Title: UBP5 Ubiquitin carboxyl-terminal hydrolase 5, Saccharomyces cerevisiae

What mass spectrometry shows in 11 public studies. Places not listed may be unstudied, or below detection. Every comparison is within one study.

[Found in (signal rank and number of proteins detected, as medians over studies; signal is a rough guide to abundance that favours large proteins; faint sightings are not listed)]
cultured cells  #2600 of 4000 (5 studies, 1200 to 3900)

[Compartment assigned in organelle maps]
cytosol  yeast cells

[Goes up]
tunicamycin (4 h) vs untreated [wild-type Saccharomyces cerevisiae cells grown in SCD medium]: quantified only in WT tunicamycin 4 h (n=4)
tunicamycin (4 h) vs untreated, in rpn4 deletion cells [wild-type Saccharomyces cerevisiae cells grown in SCD medium]: 2.3× (n=4)
2 ug/ml tunicamycin (3 h) vs untreated [whole-cell homogenate of Saccharomyces cerevisiae (strain SSY122) cells grown in SCD medium]: quantified only in tunicamycin (n=3)
oleate vs glucose as carbon source [whole cells of Saccharomyces cerevisiae strain BY4741]: 1.5× (n=4)

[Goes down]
atg13 deletion vs wild type, both under nitrogen starvation [Saccharomyces cerevisiae W303-derived yeast cells]: 2.1× (n=3)
atg13 pho81 double deletion vs wild type, both under nitrogen starvation [Saccharomyces cerevisiae W303-derived yeast cells]: 1.7× (n=3)

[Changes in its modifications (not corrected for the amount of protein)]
S395 phosphorylation (P39944): rapamycin for 1 h vs untreated, in npr1 deletion cells [Saccharomyces cerevisiae cells grown in synthetic dextrose complete medium]: 1.6× higher (n=3)
S395 phosphorylation (P39944): nitrogen starvation vs exponential growth, wild type [Saccharomyces cerevisiae wild-type cells grown in synthetic dextrose complete medium]: 8.5× higher (n=6)
T380 phosphorylation (P39944): rapamycin for 1 h vs untreated, in npr1 deletion cells [Saccharomyces cerevisiae cells grown in synthetic dextrose complete medium]: 1.7× higher (n=3)
T380 phosphorylation (P39944): nitrogen starvation vs exponential growth, wild type [Saccharomyces cerevisiae wild-type cells grown in synthetic dextrose complete medium]: 1.7× lower (n=6)